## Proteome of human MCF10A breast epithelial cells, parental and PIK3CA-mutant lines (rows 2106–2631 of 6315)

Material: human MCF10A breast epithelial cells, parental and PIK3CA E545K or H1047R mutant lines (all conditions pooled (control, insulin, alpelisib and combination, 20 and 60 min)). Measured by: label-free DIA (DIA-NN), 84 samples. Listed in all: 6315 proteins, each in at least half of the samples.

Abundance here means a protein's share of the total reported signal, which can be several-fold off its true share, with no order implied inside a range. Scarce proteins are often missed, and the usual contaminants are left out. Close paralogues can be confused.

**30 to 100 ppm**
* Alanine--tRNA ligase, mitochondrial (AARS2)
* ATP-binding cassette sub-family B member 10, mitochondrial (ABCB10)
* Mitochondrial potassium channel ATP-binding subunit (ABCB8)
* ATP-binding cassette sub-family F member 1 (ABCF1)
* ATP-binding cassette sub-family F member 2 (ABCF2)
* Peroxisomal acyl-coenzyme A oxidase 3 (ACOX3)
* Long-chain-fatty-acid--CoA ligase 4 (ACSL4)
* Disintegrin and metalloproteinase domain-containing protein 9 (ADAM9)
* Alpha-adducin (ADD1)
* Adhesion G-protein coupled receptor G6 (ADGRG6)
* Alcohol dehydrogenase class-3 (ADH5)
* Activity-dependent neuroprotector homeobox protein (ADNP)
* Protein ELYS (AHCTF1)
* Activator of 90 kDa heat shock protein ATPase homolog 1 (AHSA1)
* Adenylate kinase isoenzyme 1 (AK1)
* Aldo-keto reductase family 1 member A1 (AKR1A1)
* Aldo-keto reductase family 1 member C3 (AKR1C3)
* Chitobiosyldiphosphodolichol beta-mannosyltransferase (ALG1)
* Dolichyl pyrophosphate Glc1Man9GlcNAc2 alpha-1,3-glucosyltransferase (ALG8)
* Angiopoietin-related protein 3 (ANGPTL3)
* Ankyrin-3 (ANK3)
* Annexin A7 (ANXA7)
* AP-1 complex subunit gamma-like 2 (AP1G2)
* AP-1 complex subunit mu-2 (AP1M2)
* Acylamino-acid-releasing enzyme (APEH)
* Apolipoprotein L2 (APOL2)
* RNA helicase aquarius (AQR)
* Arfaptin-1 (ARFIP1)
* Rho GTPase-activating protein 1 (ARHGAP1)
* Rho guanine nucleotide exchange factor 1 (ARHGEF1)
* Rho guanine nucleotide exchange factor 11 (ARHGEF11)
* ADP-ribosylation factor-like protein 2 (ARL2)
* ADP-ribosylation factor-like protein 6-interacting protein 6 (ARL6IP6)
* Activating signal cointegrator 1 complex subunit 1 (ASCC1)
* Putative Polycomb group protein ASXL3 (ASXL3)
* Plasma membrane calcium-transporting ATPase 1 (ATP2B1)
* V-type proton ATPase subunit S1 (ATP6AP1)
* Renin receptor (ATP6AP2)
* V-type proton ATPase subunit F (ATP6V1F)
* ATP synthase mitochondrial F1 complex assembly factor 2 (ATPAF2)
* Transcriptional regulator ATRX (ATRX)
* Methylglutaconyl-CoA hydratase, mitochondrial (AUH)
* Beta-2-microglobulin (B2M)
* BPTF-associated chromatin complex component 1 (BACC1)
* BAR/IMD domain-containing adapter protein 2-like 1 (BAIAP2L1)
* B-cell receptor-associated protein 29 (BCAP29)
* BRCA2 and CDKN1A-interacting protein (BCCIP)
* Vesicle transport protein SEC20 (BNIP1)
* BolA-like protein 2 (BOLA2)
* Transcription factor BTF3 (BTF3)
* Transcription factor BTF3 homolog 4 (BTF3L4)
* eIF5-mimic protein 1 (BZW2)
* Nuclear nucleic acid-binding protein C1D (C1D)
* Uncharacterized protein C1orf122 (C1orf122)
* Complement C3 (C3)
* Multifunctional protein CAD (CAD)
* Calcium-regulated heat-stable protein 1 (CARHSP1)
* Histone-arginine methyltransferase CARM1 (CARM1)
* Cysteine--tRNA ligase, cytoplasmic (CARS1)
* Peripheral plasma membrane protein CASK (CASK)
* Coiled-coil domain-containing protein 127 (CCDC127)
* Mitochondrial potassium channel (CCDC51)
* Coiled-coil domain-containing protein 6 (CCDC6)
* Coiled-coil domain-containing protein 86 (CCDC86)
* Complement decay-accelerating factor (CD55)
* Parafibromin (CDC73)
* Cadherin-13 (CDH13)
* Cyclin-dependent kinase 1 (CDK1)
* Cyclin-dependent kinase 11B (CDK11B)
* Cyclin-dependent kinase 2-associated protein 1 (CDK2AP1)
* Cyclin-dependent kinase 9 (CDK9)
* Phosphatidate cytidylyltransferase 2 (CDS2)
* Major centromere autoantigen B (CENPB)
* Small ribosomal subunit protein mS37 (CHCHD1)
* MICOS complex subunit MIC25 (CHCHD6)
* Calcium homeostasis endoplasmic reticulum protein (CHERP)
* Charged multivesicular body protein 2a (CHMP2A)
* Charged multivesicular body protein 6 (CHMP6)
* Chondroitin sulfate synthase 2 (CHPF)
* Anamorsin (CIAPIN1)
* Calcium-activated chloride channel regulator 2 (CLCA2)
* Chloride channel CLIC-like protein 1 (CLCC1)
* Claudin-4 (CLDN4)
* Claudin-7 (CLDN7)
* Clustered mitochondria protein homolog (CLUH)
* COX assembly mitochondrial protein 2 homolog (CMC2)
* Metal transporter CNNM4 (CNNM4)
* CCR4-NOT transcription complex subunit 1 (CNOT1)
* Cordon-bleu protein-like 1 (COBLL1)
* Conserved oligomeric Golgi complex subunit 1 (COG1)
* Conserved oligomeric Golgi complex subunit 8 (COG8)
* COP9 signalosome complex subunit 3 (COPS3)
* COP9 signalosome complex subunit 4 (COPS4)
* Atypical kinase COQ8A, mitochondrial (COQ8A)
* Ubiquinone biosynthesis protein COQ9, mitochondrial (COQ9)
* Cytochrome c oxidase assembly protein COX11, mitochondrial (COX11)
* Heme A synthase COX15 (COX15)
* Cellular retinoic acid-binding protein 2 (CRABP2)
* Carnitine O-acetyltransferase (CRAT)
* Cyclic AMP-responsive element-binding protein 1 (CREB1)
* Protein CREG1 (CREG1)
* Cystatin-C (CST3)
* Catenin alpha-2 (CTNNA2)
* RNA polymerase-associated protein CTR9 homolog (CTR9)
* Cullin-1 (CUL1)
* Cullin-3 (CUL3)
* Cullin-4B (CUL4B)
* Drebrin-like protein (DBNL)
* Epithelial discoidin domain-containing receptor 1 (DDR1)
* ATP-dependent RNA helicase DDX24 (DDX24)
* ATP-dependent DNA helicase DDX31 (DDX31)
* ATP-dependent RNA helicase DDX50 (DDX50)
* Probable ATP-dependent RNA helicase DDX56 (DDX56)
* DENN domain-containing protein 4C (DENND4C)
* Decreased expression in renal and prostate cancer protein (DERPC)
* Dehydrogenase/reductase SDR family member 1 (DHRS1)
* ATP-dependent RNA helicase DHX30 (DHX30)
* Dimethyladenosine transferase (DIMT1)
* Disks large-associated protein 4 (DLGAP4)
* Dystrophin (DMD)
* DnaJ homolog subfamily C member 16 (DNAJC16)
* Dynamin-2 (DNM2)
* UDP-N-acetylglucosamine--dolichyl-phosphate N-acetylglucosaminephosphotransferase (DPAGT1)
* Zinc finger protein ubi-d4 (DPF2)
* Protein Dr1 (DR1)
* Developmentally-regulated GTP-binding protein 1 (DRG1)
* D-aminoacyl-tRNA deacylase 1 (DTD1)
* RNA/RNP complex-1-interacting phosphatase (DUSP11)
* Deoxyuridine 5'-triphosphate nucleotidohydrolase, mitochondrial (DUT)
* Cytoplasmic dynein 1 intermediate chain 2 (DYNC1I2)
* Cytoplasmic dynein 1 light intermediate chain 2 (DYNC1LI2)
* Dynein light chain roadblock-type 1 (DYNLRB1)
* EH domain-containing protein 4 (EHD4)
* Eukaryotic translation initiation factor 1A, X-chromosomal (EIF1AX)
* Eukaryotic translation initiation factor 2A (EIF2A)
* Eukaryotic translation initiation factor 5 (EIF5)
* Zinc phosphodiesterase ELAC protein 2 (ELAC2)
* ER membrane protein complex subunit 3 (EMC3)
* ER membrane protein complex subunit 6 (EMC6)
* Echinoderm microtubule-associated protein-like 2 (EML2)
* Endonuclease domain-containing 1 protein (ENDOD1)
* ENSEMBL:ENSBTAP00000024146
* Band 4.1-like protein 1 (EPB41L1)
* GTPase Era, mitochondrial (ERAL1)
* Erbin (ERBIN)
* ELKS/Rab6-interacting/CAST family member 1 (ERC1)
* General transcription and DNA repair factor IIH helicase subunit XPD (ERCC2)
* Endoplasmic reticulum-Golgi intermediate compartment protein 3 (ERGIC3)
* Steroid hormone receptor ERR1 (ESRRA)
* Exonuclease 3'-5' domain-containing protein 2 (EXD2)
* Exosome complex component 10 (EXOSC10)
* Exosome complex component RRP46 (EXOSC5)
* Exosome complex component RRP43 (EXOSC8)
* Exosome complex component RRP45 (EXOSC9)
* Protein FAM186B (FAM186B)
* Protein FAM83B (FAM83B)
* Fatty acyl-CoA reductase 1 (FAR1)
* Phenylalanine--tRNA ligase alpha subunit (FARSA)
* Tumor necrosis factor receptor superfamily member 6 (FAS)
* FAST kinase domain-containing protein 2, mitochondrial (FASTKD2)
* rRNA-processing protein FCF1 homolog (FCF1)
* FYVE, RhoGEF and PH domain-containing protein 4 (FGD4)
* Peptidyl-prolyl cis-trans isomerase FKBP11 (FKBP11)
* FAD synthase (FLAD1)
* Protein flightless-1 homolog (FLII)
* Protein FMC1 homolog (FMC1)
* Fos-related antigen 2 (FOSL2)
* FAD-dependent oxidoreductase domain-containing protein 1 (FOXRED1)
* UAP56-interacting factor (FYTTD1)
* Cyclin-G-associated kinase (GAK)
* N-acetylgalactosaminyltransferase 7 (GALNT7)
* Glutamyl-tRNA(Gln) amidotransferase subunit B, mitochondrial (GATB)
* Stalled ribosome sensor GCN1 (GCN1)
* Gem-associated protein 5 (GEMIN5)
* Ribosome-releasing factor 2, mitochondrial (GFM2)
* GDP-L-fucose synthase (GFUS)
* Glutaredoxin-3 (GLRX3)
* Guanine nucleotide-binding protein G(s) subunit alpha isoforms XLas (GNAS)
* N-acetylglucosamine-6-sulfatase (GNS)
* Golgin subfamily A member 4 (GOLGA4)
* Golgin subfamily B member 1 (GOLGB1)
* GPI-anchor transamidase component GPAA1 (GPAA1)
* G patch domain-containing protein 8 (GPATCH8)
* Protein GPR108 (GPR108)
* COP9 signalosome complex subunit 1 (GPS1)
* Probable glutathione peroxidase 8 (GPX8)
* Growth factor receptor-bound protein 2 (GRB2)
* G protein-coupled receptor kinase 6 (GRK6)
* Eukaryotic peptide chain release factor GTP-binding subunit ERF3A (GSPT1)
* Eukaryotic peptide chain release factor GTP-binding subunit ERF3B (GSPT2)
* General transcription factor IIF subunit 1 (GTF2F1)
* GTP-binding protein 10 (GTPBP10)
* Putative GTP-binding protein 6 (GTPBP6)
* Guanylate kinase (GUK1)
* Glycogen [starch] synthase, muscle (GYS1)
* Hydroxyacylglutathione hydrolase, mitochondrial (HAGH)
* Heme-binding protein 2 (HEBP2)
* Protein HEXIM1 (HEXIM1)
* Hexokinase-2 (HK2)
* HLA class I histocompatibility antigen, alpha chain E (HLA-E)
* High mobility group protein 20A (HMG20A)
* Hydroxymethylglutaryl-CoA lyase, mitochondrial (HMGCL)
* High mobility group nucleosome-binding domain-containing protein 4 (HMGN4)
* 11-beta-hydroxysteroid dehydrogenase type 2 (HSD11B2)
* Serine protease HTRA2, mitochondrial (HTRA2)
* Huntingtin-interacting protein K (HYPK)
* Interleukin-18 (IL18)
* Integrator complex subunit 3 (INTS3)
* Integrator complex subunit 7 (INTS7)
* Importin-4 (IPO4)
* Iron-sulfur cluster assembly enzyme ISCU (ISCU)
* Isochorismatase domain-containing protein 2 (ISOC2)
* Integrin alpha-5 (ITGA5)
* Inositol 1,4,5-trisphosphate-gated calcium channel ITPR2 (ITPR2)
* Involucrin (IVL)
* Protein IWS1 homolog (IWS1)
* Keratinocyte-associated transmembrane protein 2 (KCT2)
* 3-ketodihydrosphingosine reductase (KDSR)
* Uncharacterized protein KIAA1671 (KIAA1671)
* Kinesin-like protein KIF23 (KIF23)
* Kinesin-1 heavy chain (KIF5B)
* Kinesin light chain 3 (KLC3)
* Histone-lysine N-methyltransferase 2A (KMT2A)
* Importin subunit alpha-5 (KPNA1)
* Importin subunit alpha-3 (KPNA4)
* Importin subunit alpha-7 (KPNA6)
* Laminin subunit beta-2 (LAMB2)
* Glutathione S-transferase LANCL1 (LANCL1)
* La-related protein 4 (LARP4)
* La-related protein 4B (LARP4B)
* Lethal(2) giant larvae protein homolog 1 (LLGL1)
* Lysophosphatidylcholine acyltransferase 2 (LPCAT2)
* Volume-regulated anion channel subunit LRRC8A (LRRC8A)
* U6 snRNA-associated Sm-like protein LSm2 (LSM2)
* U6 snRNA-associated Sm-like protein LSm5 (LSM5)
* Protein MAK16 homolog (MAK16)
* Membrane-bound glycerophospholipid O-acyltransferase 2 (MBOAT2)
* Multiple coagulation factor deficiency protein 2 (MCFD2)
* Chromatin modification-related protein MEAF6 (MEAF6)
* MTOR-associated protein MEAK7 (MEAK7)
* Melanotransferrin (MELTF)
* Glutathione S-transferase 3, mitochondrial (MGST3)
* Melanoma inhibitory activity protein 2 (MIA2)
* Methylmalonic aciduria type A protein, mitochondrial (MMAA)
* ER membrane protein complex subunit 5 (MMGT1)
* Multiple myeloma tumor-associated protein 2 (MMTAG2)
* Myosin phosphatase Rho-interacting protein (MPRIP)
* Myelin protein zero-like protein 2 (MPZL2)
* rRNA methyltransferase 3, mitochondrial (MRM3)
* Large ribosomal subunit protein mL42 (MRPL42)
* Large ribosomal subunit protein mL44 (MRPL44)
* Large ribosomal subunit protein mL63 (MRPL57)
* Small ribosomal subunit protein uS10m (MRPS10)
* Small ribosomal subunit protein uS12m (MRPS12)
* DNA mismatch repair protein Msh2 (MSH2)
* Methylsterol monooxygenase 1 (MSMO1)
* NADH-ubiquinone oxidoreductase chain 4 (MT-ND4)
* Transcription termination factor 1, mitochondrial (MTERF1)
* Transcription termination factor 3, mitochondrial (MTERF3)
* Translation initiation factor IF-2, mitochondrial (MTIF2)
* Poly(A) RNA polymerase, mitochondrial (MTPAP)
* Myotrophin (MTPN)
* Diphosphomevalonate decarboxylase (MVD)
* Myeloid-associated differentiation marker (MYADM)
* Unconventional myosin-Vb (MYO5B)
* N-alpha-acetyltransferase 15, NatA auxiliary subunit (NAA15)
* N-alpha-acetyltransferase 50 (NAA50)
* Alpha-N-acetylgalactosaminidase (NAGA)
* Asparaginyl-tRNA synthetase (NARS2)
* Nuclear cap-binding protein subunit 2 (NCBP2)
* Nuclear cap-binding protein subunit 3 (NCBP3)
* Neutral cholesterol ester hydrolase 1 (NCEH1)
* Protein NDRG3 (NDRG3)
* Arginine-hydroxylase NDUFAF5, mitochondrial (NDUFAF5)
* Nectin-2 (NECTIN2)
* Nectin-4 (NECTIN4)
* Nucleolus and neural progenitor protein (NEPRO)
* Cysteine desulfurase (NFS1)
* H/ACA ribonucleoprotein complex subunit 2 (NHP2)
* Protein NipSnap homolog 1 (NIPSNAP1)
* Protein NipSnap homolog 3A (NIPSNAP3A)
* NF-kappa-B-repressing factor (NKRF)
* Neurolysin, mitochondrial (NLN)
* 60S ribosomal export protein NMD3 (NMD3)
* Normal mucosa of esophagus-specific gene 1 protein (NMES1)
* Glycylpeptide N-tetradecanoyltransferase 1 (NMT1)
* Nitric oxide-associated protein 1 (NOA1)
* Nucleolar protein 3 (NOL3)
* U3 small nucleolar RNA-associated protein NOL7 (NOL7)
* Nucleolar MIF4G domain-containing protein 1 (NOM1)
* Neurogenic locus notch homolog protein 1 (NOTCH1)
* Nuclear protein localization protein 4 homolog (NPLOC4)
* E3 SUMO-protein ligase NSE2 (NSMCE2)
* Nucleobindin-2 (NUCB2)
* NudC domain-containing protein 1 (NUDCD1)
* Protein numb homolog (NUMB)
* Nucleoporin Nup43 (NUP43)
* Nucleoporin p58/p45 (NUP58)
* Nuclear pore complex protein Nup88 (NUP88)
* Nuclear RNA export factor 1 (NXF1)
* NTF2-related export protein 2 (NXT2)
* Protein odr-4 homolog (ODR4)
* UDP-N-acetylglucosamine--peptide N-acetylglucosaminyltransferase 110 kDa subunit (OGT)
* ORM1-like protein 2 (ORMDL2)
* Oxysterol-binding protein-related protein 5 (OSBPL5)
* Ubiquitin thioesterase OTUB1 (OTUB1)
* Platelet-activating factor acetylhydrolase IB subunit alpha2 (PAFAH1B2)
* p21-activated protein kinase-interacting protein 1 (PAK1IP1)
* Peptidyl-glycine alpha-amidating monooxygenase (PAM)
* Bifunctional 3'-phosphoadenosine 5'-phosphosulfate synthase 1 (PAPSS1)
* InaD-like protein (PATJ)
* PRKC apoptosis WT1 regulator protein (PAWR)
* Pterin-4-alpha-carbinolamine dehydratase (PCBD1)
* PEST proteolytic signal-containing nuclear protein (PCNP)
* Choline-phosphate cytidylyltransferase A (PCYT1A)
* 28 kDa heat- and acid-stable phosphoprotein (PDAP1)
* 2',5'-phosphodiesterase 12 (PDE12)
* [Pyruvate dehydrogenase [acetyl-transferring]]-phosphatase 1, mitochondrial (PDP1)
* Sister chromatid cohesion protein PDS5 homolog B (PDS5B)
* Peroxisomal membrane protein PEX14 (PEX14)
* Prefoldin subunit 1 (PFDN1)
* Prefoldin subunit 6 (PFDN6)
* 6-phosphogluconolactonase (PGLS)
* Pleckstrin homology-like domain family A member 3 (PHLDA3)
* Phosphatidylinositol 4-kinase type 2-alpha (PI4K2A)
* Phosphatidylinositol-binding clathrin assembly protein (PICALM)
* Piezo-type mechanosensitive ion channel component 1 (PIEZO1)
* Phosphatidylinositol 5-phosphate 4-kinase type-2 gamma (PIP4K2C)
* Phosphatidylinositol 4-phosphate 5-kinase type-1 alpha (PIP5K1A)
* Phosphatidylinositol transfer protein beta isoform (PITPNB)
* Putative phospholipase B-like 2 (PLBD2)
* Procollagen-lysine,2-oxoglutarate 5-dioxygenase 1 (PLOD1)
* Phospholipid scramblase 3 (PLSCR3)
* Plexin-B1 (PLXNB1)
* Probable thioesterase PNKD (PNKD)
* Purine nucleoside phosphorylase (PNP)
* Patatin-like phospholipase domain-containing protein 6 (PNPLA6)
* Polymerase delta-interacting protein 3 (POLDIP3)
* DNA-directed RNA polymerase II subunit RPB1 (POLR2A)
* DNA-directed RNA polymerase II subunit RPB3 (POLR2C)
* DNA-directed RNA polymerases I, II, and III subunit RPABC5 (POLR2L)
* Protein O-mannose kinase (POMK)
* Suppressor of SWI4 1 homolog (PPAN)
* Peptidyl-prolyl cis-trans isomerase G (PPIG)
* Peptidyl-prolyl cis-trans isomerase-like 4 (PPIL4)
* Protein phosphatase 1G (PPM1G)
* Protein phosphatase 1 regulatory subunit 12A (PPP1R12A)
* Serine/threonine-protein phosphatase 4 regulatory subunit 3A (PPP4R3A)
* Palmitoyl-protein thioesterase 1 (PPT1)
* Protein kinase C delta type (PRKCD)
* Proline and serine-rich protein 2 (PROSER2)
* Protein PRRC1 (PRRC1)
* Protein PRRC2A (PRRC2A)
* Protein PRRC2C (PRRC2C)
* Prostasin (PRSS8)
* Phosphoserine aminotransferase (PSAT1)
* Proteasome activator complex subunit 2 (PSME2)
* Prostaglandin reductase 3 (PTGR3)
* Tyrosine-protein phosphatase non-receptor type 14 (PTPN14)
* Receptor-type tyrosine-protein phosphatase kappa (PTPRK)
* Peptidyl-tRNA hydrolase 2, mitochondrial (PTRH2)
* Pseudouridylate synthase 1 homolog (PUS1)
* Poliovirus receptor (PVR)
* Glycogen phosphorylase, liver form (PYGL)
* Ras-related protein Rab-32 (RAB32)
* Ras-related protein Rab-34 (RAB34)
* Rab3 GTPase-activating protein catalytic subunit (RAB3GAP1)
* Rab GTPase-activating protein 1 (RABGAP1)
* UV excision repair protein RAD23 homolog A (RAD23A)
* Ankycorbin (RAI14)
* Probable arginine--tRNA ligase, mitochondrial (RARS2)
* Ribonucleoprotein PTB-binding 1 (RAVER1)
* Pre-mRNA-splicing factor RBM22 (RBM22)
* RNA-binding protein 27 (RBM27)
* RNA-binding protein 34 (RBM34)
* RNA-binding protein 42 (RBM42)
* Man(5)GlcNAc(2)-PP-dolichol translocation protein RFT1 (RFT1)
* GTP-binding protein Rheb (RHEB)
* Regulator of microtubule dynamics protein 1 (RMDN1)
* E3 ubiquitin-protein ligase RNF213 (RNF213)
* E3 ubiquitin-protein ligase RNF5 (RNF5)
* mRNA cap guanine-N(7) methyltransferase (RNMT)
* RNA-binding protein RO60 (RO60)
* Rho-associated protein kinase 2 (ROCK2)
* Reactive oxygen species modulator 1 (ROMO1)
* Protein XRP2 (RP2)
* Replication protein A 32 kDa subunit (RPA2)
* Ribosomal protein eL22-like (RPL22L1)
* Regulation of nuclear pre-mRNA domain-containing protein 1B (RPRD1B)
* Ras-related GTP-binding protein C (RRAGC)
* Ribosomal RNA processing protein 36 homolog (RRP36)
* Probable ribosome biogenesis protein RLP24 (RSL24D1)
* RUN and FYVE domain-containing protein 1 (RUFY1)
* Protein S100-A9 (S100A9)
* Sterile alpha motif domain-containing protein 9 (SAMD9)
* Small COPII coat GTPase SAR1A (SAR1A)
* Serine--tRNA ligase, cytoplasmic (SARS1)
* U4/U6.U5 tri-snRNP-associated protein 1 (SART1)
* Retinoid-inducible serine carboxypeptidase (SCPEP1)
* 45 kDa calcium-binding protein (SDF4)
* Succinate dehydrogenase [ubiquinone] cytochrome b small subunit, mitochondrial (SDHD)
* Protein transport protein Sec16A (SEC16A)
* Protein transport protein Sec23A (SEC23A)
* Protein transport protein Sec23B (SEC23B)
* Protein transport protein Sec24D (SEC24D)
* Translocation protein SEC62 (SEC62)
* Selenoprotein H (SELENOH)
* Ethanolaminephosphotransferase 1 (SELENOI)
* Thioredoxin reductase-like selenoprotein T (SELENOT)
* Serine incorporator 1 (SERINC1)
* Serpin B6 (SERPINB6)
* Sphingosine-1-phosphate phosphatase 1 (SGPP1)
* Small glutamine-rich tetratricopeptide repeat-containing protein alpha (SGTA)
* Endophilin-A2 (SH3GL1)
* Solute carrier family 12 member 2 (SLC12A2)
* Solute carrier family 12 member 4 (SLC12A4)
* Solute carrier family 12 member 7 (SLC12A7)
* Solute carrier family 26 member 6 (SLC26A6)
* Long-chain fatty acid transport protein 6 (SLC27A6)
* Zinc transporter ZIP10 (SLC39A10)
* Anion exchange protein 2 (SLC4A2)
* STE20-like serine/threonine-protein kinase (SLK)
* SWI/SNF-related matrix-associated actin-dependent regulator of chromatin subfamily A member 4 (SMARCA4)
* SWI/SNF complex subunit SMARCC2 (SMARCC2)
* SWI/SNF-related matrix-associated actin-dependent regulator of chromatin subfamily D member 2 (SMARCD2)
* Structural maintenance of chromosomes flexible hinge domain-containing protein 1 (SMCHD1)
* Small integral membrane protein 20 (SMIM20)
* SNW domain-containing protein 1 (SNW1)
* Sorting nexin-27 (SNX27)
* Sorting nexin-6 (SNX6)
* Mitochondrial inner membrane m-AAA protease component paraplegin (SPG7)
* Kunitz-type protease inhibitor 2 (SPINT2)
* Protein spinster homolog 1 (SPNS1)
* Sepiapterin reductase (SPR)
* Signal recognition particle subunit SRP54 (SRP54)
* CMP-N-acetylneuraminate-beta-galactosamide-alpha-2,3-sialyltransferase 4 (ST3GAL4)
* Cohesin subunit SA-2 (STAG2)
* Serine/threonine-protein kinase 11-interacting protein (STK11IP)
* Serine/threonine-protein kinase 24 (STK24)
* Striatin (STRN)
* Syntaxin-6 (STX6)
* Sulfotransferase 2B1 (SULT2B1)
* Supervillin (SVIL)
* Synaptophysin-like protein 1 (SYPL1)
* Transforming acidic coiled-coil-containing protein 1 (TACC1)
* Transcriptional adapter 3 (TADA3)
* Transcription initiation factor TFIID subunit 10 (TAF10)
* TATA-binding protein-associated factor 2N (TAF15)
* Phosphatidate cytidylyltransferase, mitochondrial (TAMM41)
* Antigen peptide transporter 2 (TAP2)
* Tubulin-specific chaperone A (TBCA)
* Tubulin-specific chaperone E (TBCE)
* F-box-like/WD repeat-containing protein TBL1XR1 (TBL1XR1)
* Transducin beta-like protein 2 (TBL2)
* Testis-expressed protein 10 (TEX10)
* Transcription factor AP-2 gamma (TFAP2C)
* Dimethyladenosine transferase 1, mitochondrial (TFB1M)
* Dimethyladenosine transferase 2, mitochondrial (TFB2M)
* Threonine synthase-like 1 (THNSL1)
* THO complex subunit 3 (THOC3)
* THO complex subunit 5 (THOC5)
* Mitochondrial import inner membrane translocase subunit Tim22 (TIMM22)
* Mitochondrial import inner membrane translocase subunit Tim23 (TIMM23)
* Mitochondrial import inner membrane translocase subunit Tim8 B (TIMM8B)
* Thymidine kinase 2, mitochondrial (TK2)
* Transmembrane emp24 domain-containing protein 3 (TMED3)
* Transmembrane emp24 domain-containing protein 4 (TMED4)
* Complex I assembly factor TMEM126B, mitochondrial (TMEM126B)
* Transmembrane protein 192 (TMEM192)
* Transmembrane protein 256 (TMEM256)
* Transmembrane protein 65 (TMEM65)
* Transmembrane protein 70, mitochondrial (TMEM70)
* Protein O-mannosyl-transferase TMTC3 (TMTC3)
* Transmembrane and ubiquitin-like domain-containing protein 1 (TMUB1)
* Tumor necrosis factor alpha-induced protein 2 (TNFAIP2)
* Transportin-2 (TNPO2)
* Toll-interacting protein (TOLLIP)
* TP53-binding protein 1 (TP53BP1)
* Tumor protein 63 (TP63)
* Tripeptidyl-peptidase 1 (TPP1)
* Tripeptidyl-peptidase 2 (TPP2)
* Trafficking protein particle complex subunit 3 (TRAPPC3)
* Tripartite motif-containing protein 16 (TRIM16)
* E3 ubiquitin-protein ligase TRIM33 (TRIM33)
* Thyroid receptor-interacting protein 6 (TRIP6)
* tRNA (adenine(58)-N(1))-methyltransferase non-catalytic subunit TRM6 (TRMT6)
* Translin (TSN)
* Thiosulfate:glutathione sulfurtransferase (TSTD1)
* Tubulin alpha-1A chain (TUBA1A)
* Thymidine phosphorylase (TYMP)
* Ubiquitin-associated domain-containing protein 2 (UBAC2)
* Ubiquitin-conjugating enzyme E2 E2 (UBE2E2)
* Ubiquitin-conjugating enzyme E2 K (UBE2K)
* Ubiquitin-like domain-containing CTD phosphatase 1 (UBLCP1)
* E3 ubiquitin-protein ligase UBR5 (UBR5)
* Uridine phosphorylase 1 (UPP1)
* Ubiquinol-cytochrome c reductase complex assembly factor 1 (UQCC1)
* Nucleolar pre-ribosomal-associated protein 1 (URB1)
* Ubiquitin carboxyl-terminal hydrolase 14 (USP14)
* Ubiquitin carboxyl-terminal hydrolase 7 (USP7)
* Small subunit processome component 20 homolog (UTP20)
* Vesicle-associated membrane protein 7 (VAMP7)
* Vitamin K epoxide reductase complex subunit 1-like protein 1 (VKORC1L1)
* Vacuolar ATPase assembly integral membrane protein VMA21 (VMA21)
* Vacuolar protein sorting-associated protein 4B (VPS4B)
* Syndetin (VPS50)
* Vacuolar protein sorting-associated protein 53 homolog (VPS53)
* Serine/threonine-protein kinase VRK1 (VRK1)
* Visinin-like protein 1 (VSNL1)
* Vacuolar protein sorting-associated protein VTA1 homolog (VTA1)
* WD repeat-containing protein 74 (WDR74)
* Methylosome protein WDR77 (WDR77)
* Serine/threonine-protein kinase WNK1 (WNK1)
* DNA repair protein XRCC1 (XRCC1)
* Protein YIF1B (YIF1B)
* Protein YIPF4 (YIPF4)
* Protein YIPF5 (YIPF5)
* YTH domain-containing family protein 3 (YTHDF3)
* Zinc finger CCCH domain-containing protein 4 (ZC3H4)
* Zinc finger CCCH domain-containing protein 7B (ZC3H7B)
* Zinc finger C3HC-type protein 1 (ZC3HC1)
* Zinc finger protein 512 (ZNF512)
* Zinc finger protein 638 (ZNF638)
* Zinc finger Ran-binding domain-containing protein 2 (ZRANB2)
* Centromere/kinetochore protein zw10 homolog (ZW10)
* Zyxin (ZYX)